# cbl – HTH-type transcriptional regulator cbl in Escherichia coli

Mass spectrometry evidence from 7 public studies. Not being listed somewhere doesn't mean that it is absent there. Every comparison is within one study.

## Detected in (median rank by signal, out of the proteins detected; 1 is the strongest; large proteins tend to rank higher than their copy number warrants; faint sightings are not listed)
biofilm; #1600 of 2500 (1 study)

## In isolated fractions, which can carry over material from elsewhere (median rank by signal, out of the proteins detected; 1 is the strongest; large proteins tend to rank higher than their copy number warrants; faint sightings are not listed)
cultured cells, 50S ribosomal subunits; #130 of 560 (1 study)

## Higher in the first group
early stationary phase vs exponential phase, in Escherichia coli K-12 DH5α cells grown in M9LB medium: 2.1-fold (n=3)
5x rnpA49 amplification vs rnpA49 parent, both at 30 C, in Escherichia coli K-12 MG1655 cultures: 2.4-fold (n=2)
5x rnpA49 amplification vs rnpA49 parent, both at 40 C, in Escherichia coli K-12 MG1655 cultures: 2.6-fold (n=2)

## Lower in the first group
norvaline added vs no addition, editing-deficient IleRS, in Escherichia coli K-12 cells: quantified only in ed blank (n=4)
fur deletion vs wild type, anaerobic growth, in uropathogenic Escherichia coli CFT073 cells grown in MOPS glucose minimal medium: 1.6-fold (n=3)
exponential phase vs lag phase, in Escherichia coli K-12 DH5α cells grown in M9LB medium: 1.8-fold (n=3)
nitroxoline-resistant mutant M1 vs wild type, in Escherichia coli ATCC 25922 grown to early stationary phase in Mueller-Hinton broth: 1.6-fold (n=4)
nitroxoline-resistant mutant M7 vs wild type, in Escherichia coli ATCC 25922 grown to early stationary phase in Mueller-Hinton broth: 2.5-fold (n=4)
nitroxoline-resistant mutant M10 vs wild type, in Escherichia coli ATCC 25922 grown to early stationary phase in Mueller-Hinton broth: 2.1-fold (n=4)